== Myo1e, Unconventional myosin-Ie in Mus musculus [E9Q634] ==

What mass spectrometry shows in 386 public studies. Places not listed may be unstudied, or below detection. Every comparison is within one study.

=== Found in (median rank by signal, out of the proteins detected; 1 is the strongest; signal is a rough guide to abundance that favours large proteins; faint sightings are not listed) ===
glomeruli — rank 140 of 9700 (1 study)
N9 microglia — rank 210 of 6300 (1 study)
mesangial cells — rank 170 of 3500 (1 study)
osteoclasts — rank 240 of 3400 (1 study)
spinal cord macrophages — rank 480 of 8400 (1 study)
kidney glomerulus — rank 550 of 8800 (1 study)
cortical astrocytes — rank 490 of 6500 (1 study)
macrophages — rank 520 of 5500 (2 studies, 420 to 620)
B cells — rank 630 of 6000 (3 studies, 220 to 740)
colon epithelium (Mus musculus with Citrobacter rodentium) — rank 680 of 6300 (1 study)
podocytes — rank 670 of 5500 (2 studies, 120 to 1200)
LLC cells — rank 680 of 5500 (1 study)
activated B cells — rank 820 of 7800 (2 studies, 420 to 1200)
bone marrow-derived macrophages — rank 640 of 4300 (12 studies, middle half 480 to 1000)
RAW264.7 cells — rank 600 of 3800 (6 studies, 420 to 2100)
spleen B cells — rank 750 of 5900 (2 studies, 740 to 750)
IMG microglial cells — rank 860 of 7700 (2 studies, 740 to 980)
cultured microglia — rank 880 of 7000 (1 study)
glomerular endothelial cells — rank 710 of 4000 (1 study)
glomerulus — rank 730 of 4200 (5 studies, 440 to 1100)
ML-1 cells — rank 940 of 7000 (1 study)
RAW264.7 cells (Mus musculus with Streptococcus suis) — rank 600 of 2800 (1 study)
peritoneal mast cells — rank 790 of 4700 (1 study)
bone marrow-derived dendritic cells (Mus musculus with Murine coronavirus) — rank 630 of 2600 (1 study)
tenocytes — rank 1000 of 6200 (1 study)
MH22a cells — rank 1000 of 6300 (1 study)
colon epithelial cells — rank 990 of 5800 (4 studies, 700 to 1800)
lung fibroblasts — rank 1100 of 7100 (1 study)
alveolar type 2 cells — rank 840 of 3700 (1 study)
gonadal white adipocytes — rank 1200 of 7600 (1 study)
gastric epithelial cells — rank 940 of 4400 (1 study)
peritoneal exudate cells — rank 1000 of 4700 (1 study)
mast cells — rank 1300 of 6600 (1 study)
natural killer cells — rank 1100 of 4600 (2 studies, 810 to 1300)
NIH-3T3 cells — rank 1100 of 4900 (7 studies, 560 to 1800)
J774A.1 cells — rank 1200 of 5900 (1 study)
preosteoclasts — rank 1200 of 5600 (1 study)
immortalized bone marrow-derived macrophages — rank 1100 of 4400 (5 studies, 490 to 1400)
alveolar macrophages — rank 1000 of 4000 (1 study)
forebrain — rank 1500 of 7600 (1 study)
bone marrow-derived dendritic cells — rank 900 of 2900 (2 studies, 610 to 1200)
γδT17 cells — rank 1300 of 6100 (1 study)
aortic arch — rank 760 of 1900 (2 studies, 710 to 820)
microglia — rank 1300 of 6000 (7 studies, 860 to 3200)
immortalized macrophages — rank 1000 of 3400 (2 studies, 820 to 1200)
BV-2 cells — rank 1400 of 6000 (5 studies, 1200 to 1600)
visceral adipose tissue — rank 1700 of 8700 (1 study)
bEnd.3 cells — rank 1400 of 5300 (2 studies, 1000 to 1700)
superior mesenteric artery — rank 920 of 2400 (1 study)
full-grown oocytes — rank 1200 of 3800 (2 studies, 860 to 1500)
Hoxb8-derived macrophages — rank 1400 of 5100 (2 studies, 1300 to 1400)
MIN6 cells — rank 1400 of 5600 (2 studies, 1200 to 1700)
iKras PDAC cells — rank 1400 of 5100 (1 study)
large intestine — rank 1700 of 7300 (1 study)
triceps brachii muscle — rank 920 of 2000 (1 study)
spleen — rank 1700 of 6300 (12 studies, middle half 1400 to 2000)
lung tumor — rank 1600 of 5500 (1 study)
marginal zone B cells — rank 1500 of 4900 (1 study)
splenic marginal zone B cells — rank 1500 of 4900 (1 study)
nucleus pulposus — rank 1400 of 4300 (1 study)
C2C12 cells — rank 1700 of 6100 (2 studies, 1500 to 1900)
dorsal root ganglion — rank 1800 of 6600 (2 studies, 1400 to 2200)
lung tumor-derived cells — rank 950 of 1800 (1 study)
fibroblasts — rank 1800 of 6400 (2 studies, 710 to 2900)
pancreatic cancer organoids — rank 1600 of 5100 (1 study)
stomach — rank 2000 of 7700 (3 studies, 1400 to 3500)
intestinal crypts — rank 1400 of 3800 (2 studies, 1200 to 1600)
pancreatic cancer cells — rank 2000 of 7100 (1 study)
skin — rank 1800 of 5500 (2 studies, 1600 to 1900)
TtT/GF cells — rank 1100 of 2000 (1 study)
reprogrammed hepatocytes — rank 1500 of 3800 (1 study)
cortical GFP-negative cells — rank 1500 of 3900 (2 studies, 1500 to 1600)
cytotoxic T cells — rank 1900 of 6400 (4 studies, 1500 to 3600)
skeletal muscle — rank 2100 of 7500 (2 studies, 1800 to 2400)
CGR8 cells — rank 1900 of 6000 (1 study)
distal colon — rank 1900 of 6000 (1 study)
embryonic fibroblasts — rank 1700 of 5000 (23 studies, middle half 1400 to 2400)
ileum — rank 2000 of 6100 (1 study)
intestine — rank 2200 of 7600 (3 studies, 1900 to 3600)
E0771 cells — rank 2000 of 6000 (1 study)
blastocyst — rank 1700 of 4300 (2 studies, 1500 to 1900)
epididymal white adipose tissue — rank 1800 of 4800 (3 studies, 1600 to 2100)
B16-F10 cells — rank 2200 of 7400 (1 study)
lung — rank 2100 of 6300 (15 studies, middle half 1300 to 2400)
proximal colon — rank 2100 of 5900 (1 study)
B16 cells — rank 2000 of 5600 (1 study)
mini-oocytes — rank 2100 of 6000 (1 study)
thoracic aorta — rank 2400 of 7900 (1 study)
CLU177 cells — rank 1800 of 4100 (1 study)
gastruloids — rank 2000 of 5000 (1 study)
pericytes — rank 2000 of 5000 (1 study)
pancreas — rank 2400 of 7000 (3 studies, 1200 to 3900)
small cell lung cancer cells — rank 2200 of 5700 (1 study)
lung adenocarcinoma cells — rank 2100 of 5500 (1 study)
hepatocytes — rank 2400 of 6600 (3 studies, 1300 to 3600)
colon (Mus musculus with Citrobacter rodentium) — rank 2000 of 4700 (1 study)
induced regulatory T cells — rank 1900 of 3800 (1 study)
Pfa1 embryonic fibroblasts — rank 1600 of 2800 (1 study)
cecum — rank 2000 of 4200 (1 study)
aorta — rank 2100 of 4400 (3 studies, 1000 to 2300)
peritoneal macrophages — rank 2600 of 6800 (1 study)
primary myoblasts — rank 2200 of 5000 (2 studies, 1800 to 2600)
AML12 cells — rank 2000 of 4100 (3 studies, 1100 to 2300)
colon — rank 2100 of 4400 (8 studies, middle half 1800 to 2200)
oocytes — rank 1900 of 3700 (3 studies, 1700 to 2700)
muscle satellite cells — rank 1700 of 2700 (1 study)
liver — rank 2400 of 5500 (57 studies, middle half 1700 to 2800)
spinal cord neural stem cells — rank 2400 of 5400 (1 study)
bone marrow-derived macrophages (Mus musculus with Mycobacterium avium) — rank 1500 of 2100 (1 study)
LM3 cells — rank 2500 of 5800 (1 study)
posterior presomitic mesoderm — rank 2900 of 7800 (1 study)
hepatoma cells — rank 3000 of 8600 (1 study)
forepaw — rank 1900 of 3500 (1 study)
intestinal epithelial cells — rank 2800 of 7300 (1 study)
sciatic nerve — rank 2400 of 5500 (4 studies, 1400 to 2800)
primary hepatocytes — rank 2300 of 4900 (2 studies, 2000 to 2600)
intestinal organoids — rank 2400 of 5300 (2 studies, 1500 to 3300)
mammary tumor cells — rank 1700 of 2700 (1 study)
small intestine — rank 2600 of 6000 (2 studies, 2300 to 2900)
muscle stem cells — rank 2600 of 5900 (2 studies, 2400 to 2800)
sublingual gland — rank 2100 of 3900 (1 study)
submandibular gland — rank 2100 of 3900 (1 study)
embryonic stem cells — rank 2500 of 5300 (20 studies, middle half 2100 to 2900)
anterior presomitic mesoderm — rank 3100 of 7800 (1 study)
tendon — rank 2100 of 3600 (1 study)
C2C12 myotubes — rank 2600 of 5400 (2 studies, 2300 to 2900)
fetal liver HSPCs — rank 2200 of 3800 (1 study)
subcutaneous adipose tissue — rank 3300 of 8700 (1 study)
small intestine epithelium — rank 2300 of 4200 (2 studies, 1800 to 2800)
calvarial osteoblasts — rank 2500 of 4800 (1 study)
cortical thymic epithelial cells — rank 2000 of 2900 (1 study)
kidney — rank 2800 of 5900 (17 studies, middle half 2000 to 3200)
somites — rank 3300 of 7800 (1 study)
neuroblastoma tumor — rank 3400 of 8200 (2 studies, 3200 to 3700)
liver-recruited macrophages — rank 2600 of 4600 (1 study)
embryo head — rank 3300 of 7400 (1 study)
BMA3.1A7 cells — rank 2900 of 5500 (1 study)
subcutaneous white adipose tissue — rank 3000 of 6100 (1 study)
CD8+ T cells — rank 3300 of 7100 (5 studies, 1000 to 4000)
CD4+ T cells — rank 3300 of 7100 (4 studies, 2200 to 4500)
back skin — rank 2300 of 3600 (1 study)
diaphragm — rank 3100 of 6100 (1 study)
pluripotent stem cells — rank 3300 of 7000 (1 study)
brain endothelial cells — rank 3200 of 6400 (2 studies, 2800 to 3500)
kidney tubules — rank 3100 of 6100 (2 studies, 2700 to 3400)
heart — rank 2800 of 4900 (5 studies, 340 to 3200)
Paneth cells (Mus musculus with Salmonella enterica) — rank 2800 of 4600 (1 study)
jejunum — rank 3000 of 5400 (3 studies, 2400 to 3300)
Paneth cells — rank 2800 of 4600 (1 study)
ovary — rank 3400 of 6900 (2 studies, 2300 to 4600)
gonadal adipose tissue — rank 3300 of 6400 (1 study)
cardiomyocytes — rank 3200 of 5800 (2 studies, 2700 to 3700)
Th2 cells — rank 3500 of 7100 (1 study)
kidney medullary cells — rank 2700 of 4200 (1 study)
Pfa1 cells — rank 2700 of 4100 (1 study)
MEF cells — rank 3100 of 5100 (1 study)
brown adipose tissue — rank 3400 of 6300 (2 studies, 3200 to 3700)
spermatogonia — rank 3800 of 7300 (1 study)
pancreatic islets — rank 4100 of 8400 (3 studies, 3200 to 4900)
bone marrow — rank 3900 of 7600 (2 studies, 2100 to 5800)
sperm — rank 2900 of 4200 (1 study)
splenic red pulp macrophages — rank 3700 of 6400 (1 study)
thalamus — rank 4400 of 8800 (1 study)
lymph node T cells — rank 4000 of 7000 (1 study)
striatum — rank 4500 of 8800 (1 study)
brain — rank 4200 of 7500 (8 studies, middle half 3200 to 4600)
femur — rank 3900 of 6200 (1 study)
heart left ventricle — rank 3500 of 5100 (1 study)
forearm bone — rank 4100 of 6400 (1 study)
T cells — rank 4400 of 7400 (1 study)
retina — rank 4500 of 7300 (1 study)
Hepa 1-6 cells — rank 4700 of 7800 (1 study)
thymus — rank 4900 of 7900 (2 studies, 4300 to 5600)
adipose tissue — rank 4500 of 6500 (1 study)
cerebral cortex — rank 5000 of 7700 (2 studies, 4500 to 5600)

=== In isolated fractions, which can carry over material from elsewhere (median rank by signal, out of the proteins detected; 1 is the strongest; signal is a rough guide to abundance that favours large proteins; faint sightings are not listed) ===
MH-S cells, extracellular vesicles — rank 190 of 4300 (1 study)
primary myoblasts, cytoplasm — rank 380 of 3800 (1 study)
embryonic stem cells, mitotic chromosomes — rank 420 of 3100 (1 study)
placenta, extracellular vesicles — rank 270 of 1200 (1 study)
brain and spinal cord, myelin — rank 700 of 4400 (1 study)
spleen, integral membranes — rank 530 of 2200 (1 study)
embryonic stem cells, chromatin — rank 1300 of 7900 (1 study)
RAW264.7 cells, phagosomes — rank 770 of 2800 (1 study)
dermal microvascular endothelial cells, extracellular vesicles — rank 980 of 3300 (1 study)
liver, post-nuclear supernatant — rank 1100 of 3800 (1 study)
C2C12 cells, cytoplasm — rank 1500 of 6900 (1 study)
gonadal white adipocytes, culture medium — rank 1600 of 6900 (1 study)
brain microvessels, microvascular fragments — rank 2700 of 9100 (1 study)

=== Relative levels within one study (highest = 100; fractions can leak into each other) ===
podocytes 100, mesangial cells 76, glomerular endothelial cells 15
spleen 100, lung 27, thymus 11
cultured microglia 100, BV-2 cells 34, microglia 9
stomach 100, lung 91, large intestine 76, liver 63, down to brain 22
paw skin 100, dorsal root ganglion 27, sciatic nerve 24, dorsal spinal cord 22
fractions of 4T1 cells: blebbisomes 100, large extracellular vesicles 52, small extracellular vesicles 45, motile vesicles 33, down to 2800 g pellet 21

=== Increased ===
aorta arch of adult male Ldlr-/- mice; high-fat diet vs normal chow diet: 3.2× (n=5)
cytoplasmic fraction of bone marrow cells from INR leukemic mice co-cultured with bone marrow endothelial cells; Compound 27 Elovl1 inhibitor (5 days) vs vehicle: 1.7× (n=3)
membrane fraction of bone marrow cells from INR leukemic mice co-cultured with bone marrow endothelial cells; Compound 27 Elovl1 inhibitor (7 days) vs vehicle: 2.5× (n=3)
brain of C57BL/6J mice; 4 weeks vs 1 week of age: 3× (n=9)
interscapular brown adipose tissue of mice; high-fat diet vs normal chow diet: 1.9× (n=4)
primary CD4+ T cells from mice transduced with an empty vector; CD3/CD28 activation for 24 h vs non-stimulated, empty vector: 2.3× (n=4)
primary CD4+ T cells from mice transduced with an empty vector; CD3/CD28 activation for 48 h vs non-stimulated, empty vector: 4.1× (n=4)
CD8 T cells sorted from lymph nodes of P14 TCR-transgenic mice after in vitro peptide stimulation; PD184352 (2 uM) vs no inhibitor, both GP33-stimulated for 24 h: 2.7× (n=3)
isolated colonic epithelial cells of mice; epithelial Dhps deletion vs floxed control, both infected with Citrobacter rodentium: 2.5× (n=3)
EpCAM+ colonic epithelial cells sorted from distal colon of C57BL/6 mice; C. rodentium-attached vs non-attached cells, wild-type infection at 6 dpi: 1.5× (n=3)
epididymal visceral white adipose tissue of mice; 8 weeks high-fat diet vs 8 weeks regular chow: 11× (n=5)
epididymal visceral white adipose tissue of mice; 4 weeks high-fat diet then 4 weeks chow vs 8 weeks regular chow: 11× (n=5)
mouse EPP2 pancreatic cancer cells with doxycycline-induced Cas9; Ctu1 knockout vs control, both with 50 nM rapamycin: 1.7× (n=5)
mouse EPP2 pancreatic cancer cells with doxycycline-induced Cas9; Elp3 knockout vs control, both with 50 nM rapamycin: 1.5× (n=5)
medium conditioned for 24 h by gonadal white adipose tissue adipocytes from high-fat-diet-fed mice; medium from Atg7 knockout adipocytes vs medium from wild type adipocytes, both on high-fat diet: 1.5× (n=4)
immortalized adult-derived mouse microglial (IMG) cells; interleukin-4 (24 h) vs untreated, in Kdm5b knockout cells: 1.8× (n=3)
immortalized adult-derived mouse microglial (IMG) cells; LPS (24 h) vs untreated, in Kdm5b knockout cells: 1.5× (n=3)
immortalized bone-marrow-derived macrophages from mice; Pam3CSK4 (100 ng/mL, 6 h) vs untreated: 2.3× (n=3)
immortalized bone-marrow-derived macrophages from mice; extracellular Kdo2-lipid A (1 ng/mL, 24 h) vs untreated: 1.8× (n=3)
immortalized bone-marrow-derived macrophages from mice; transfected Kdo2-lipid A (1 ng/mL, 24 h) vs untreated: 1.5× (n=3)
immortalized bone-marrow-derived macrophages from mice; Pam3CSK4 priming then transfected Kdo2-lipid A vs untreated: 2.1× (n=3)
kidney of adult mice; unilateral ureteral obstruction vs sham operation: 2.6× (n=5)
kidney of 21-month-old male C57BL/6J mice; young plasma sEV injection vs PBS injection: 1.3× (n=4)
kidney of adult male C57Bl6 mice; 30% caloric restriction vs ad libitum feeding, both with vehicle: quantified only in restriction + vehicle (n=5)
quiescent primary lung fibroblasts from mice, grown to confluence in culture; 32 °C vs 37 °C, both in 350 mOsm/l medium: 1.4× (n=2)
mouse NIH-3T3 fibroblasts; valinomycin vs vehicle: 1.8× (n=3)
oocytes isolated from mouse ovaries; postnatal day 15 vs day 10: 2.9× (n=6)
pancreas of mice; cerulein-induced acute pancreatitis vs sham: 1.8× (n=6)
pancreatic islets of female mice; beta-cell Vps41 knockout vs floxed control: 1.9× (n=3)
preosteoclasts derived from mouse bone marrow cells cultured with M-CSF; RANKL vs no RANKL, both with M-CSF and arginine: 1.7× (n=4)
right ventricle of mice; Pkp2 conditional knockout vs control: 1.7× (n=5)
right ventricle of adult mice; chronic hypoxia vs standard chow diet (normoxia): quantified only in RV hypoxia (n=4)
spleen of C57BL/6J mice; 4 weeks vs 1 week of age: 2.8× (n=10)
visceral white adipose tissue of adult male C57BL/6 mice; high-fat diet vs control diet: 2.5× (n=6)

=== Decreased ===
single pre-implantation mouse embryos; FOXO inhibitor vs none, both under mTOR inhibitor for 2 days: 1.7× (n=5)
single pre-implantation mouse embryos; FOXO inhibitor vs none, both under mTOR inhibitor for 5 days: 1.9× (n=4)
cultured Kras-driven mouse cancer cells (PMXS vector control line); interferon gamma vs untreated: 1.4× (n=3)
primary CD4+ T cells from mice transduced with a Foxk1 vector vs primary CD4+ T cells from mice transduced with an empty vector; FOXK1 overexpression vs empty vector, both activated with CD3/CD28 for 24 h: 1.7× (n=4)
primary CD4+ T cells from mice transduced with a Foxk1 vector vs primary CD4+ T cells from mice transduced with an empty vector; FOXK1 overexpression vs empty vector, both activated with CD3/CD28 for 48 h: 2.1× (n=4)
astrocytes cultured from postnatal cerebral cortex of C57BL/6J mice; EGF + bFGF vs bFGF alone (10-day culture): 1.8× (n=4)
mouse embryonic stem cells (E14TG2a) differentiated towards epiblast-like cells; 48 h of epiblast-like cell induction vs untreated: 2.3× (n=4)
mouse embryonic stem cells (E14TG2a) differentiated towards epiblast-like cells; 72 h of epiblast-like cell induction vs untreated: 1.7× (n=4)
mouse E14Tg2a embryonic stem cells; serum/LIF steady state vs 2iL ground state: 2.3× (n=3)
mouse E14Tg2a embryonic stem cells; epiblast-like stem cells (72 h) vs 2iL ground state: 1.7× (n=3)
mouse E14Tg2a embryonic stem cells; 2iL to serum/LIF for 3 days vs 2iL: 1.9× (n=3)
mouse E14Tg2a embryonic stem cells; 2iL to serum/LIF for 7 days vs 2iL: 1.6× (n=3)
epiblast-like cells differentiated for 48 h from mouse J1 embryonic stem cells vs naive mouse J1 embryonic stem cells cultured in 2i/LIF; epiblast-like cells (48 h differentiation) vs naive embryonic stem cells, both wild type: 1.9× (n=3)
mouse embryonic stem cell-derived gastruloids; 48 h vs 0 h: 1.8× (n=3)
mouse embryonic stem cell-derived gastruloids; 72 h vs 0 h: 2.4× (n=3)
mouse embryonic stem cell-derived gastruloids; 96 h vs 0 h: 3.6× (n=3)
mouse embryonic stem cell-derived gastruloids; 120 h vs 0 h: 3.7× (n=3)
mouse HL-1 cardiomyocyte cells; hypoxia (10% O2) 48 h vs normoxia: 3× (n=3)
immortalized bone-marrow-derived macrophages from mice; extracellular lipid IVa vs extracellular Kdo2-lipid A (1 ng/mL, 24 h): 1.5× (n=3)
Lin-negative leukemia stem cells sorted from spleens of leukemic mice; Slc6a6 (TauT) knockout vs wild type: 1.7× (n=5)
cultured primary mouse mast cells; IL-4 vs untreated: 1.5× (n=4)
matrix vesicles isolated from extracellular matrix of MC3T3-E1 mouse osteoblast cultures; day 21 vs day 7 of osteogenic differentiation: 1.6× (n=3)
oocyte-like cells (mini-oocytes) induced in culture from mouse embryonic stem cells vs fully grown oocytes collected from ovaries of mice; 4F mini-oocytes (day 21) vs in vivo fully grown oocytes: 3.7× (n=3)
oocytes isolated from mouse ovaries; postnatal day 21 vs day 15: 2.1× (n=6)
murine T cells; IRE1 knockout vs wild type: 1.7× (n=3)

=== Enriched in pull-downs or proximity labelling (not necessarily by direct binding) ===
PIP-bead pull-downs from mouse CD4+ T cells; PI(3,4,5)P3 beads vs control beads: 14× (n=2)
PIP-bead pull-downs from mouse CD4+ T cells; PI(4,5)P2 beads vs control beads: 15× (n=2)
streptavidin pull-downs from mouse embryonic stem cells stably expressing BirA* fusion proteins; BirA*-LSD1 pull-down vs BirA*-NLS, before retinoic acid: 4.6× (n=4)
anti-HDAC6 pull-downs from mouse fibroblast cells; HDAC6 pull-down in wild-type vs HDAC6 knockout cells, both treated with cytochalasin D: 4.5× (n=3)
acyl-biotin exchange pull-downs from immortalized mouse bone marrow-derived macrophages; hydroxylamine-treated vs no-hydroxylamine control, untreated cells: 3.4× (n=3)
streptavidin pull-downs from plantar paw skin of adult mice fed biotin water; Advillin-Cre TurboID vs Cre-negative control, both given biotin water: 3.8× (n=9)

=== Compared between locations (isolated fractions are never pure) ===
extracellular vesicles from mouse 4T1 breast cancer cells; MoVes vs large EVs: 1.8× lower (n=3)
Mus musculus; isolated brain endothelial cells vs full brain tissue: 11× higher (n=4)
Mus musculus; GFP-positive interneurons vs GFP-negative cells, both from sham mice: 2.1× lower (n=6)
Mus musculus nuclear extract; kidney vs liver, ZT4: 1.6× lower (n=3)
Mus musculus nuclear extract; kidney vs liver, ZT7: 2.2× lower (n=3)
Mus musculus; liver vs brain: 1.6× higher (n=2)
Mus musculus; mesangial cells vs endothelial cells: 5.2× higher (n=5)
Mus musculus; pDC vs cDC2: 3.3× lower (n=4)
Mus musculus; podocytes vs endothelial cells: 6.7× higher (n=5)
Mus musculus; epithelial cell-enriched fraction vs whole jejunum tissue: 1.6× higher (n=9)
Mus musculus; thymus vs spleen: 9.6× lower (n=3)

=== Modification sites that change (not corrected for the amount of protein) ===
S1008 phosphorylation (E9Q634): mouse NMuMG mammary epithelial cells stably expressing the indicated construct; Fgfr2 lacking exon 18 vs full-length Fgfr2: quantified only in Fgfr2-FL (n=4)
Y440 phosphotyrosine (E9Q634): mouse NMuMG mammary epithelial cells stably expressing the indicated construct; Fgfr2 lacking exon 18 vs full-length Fgfr2: 3.9× higher (n=3)
Y623 phosphotyrosine (E9Q634): mouse NMuMG mammary epithelial cells stably expressing the indicated construct; Fgfr2 lacking exon 18 vs full-length Fgfr2: 8.8× lower (n=3)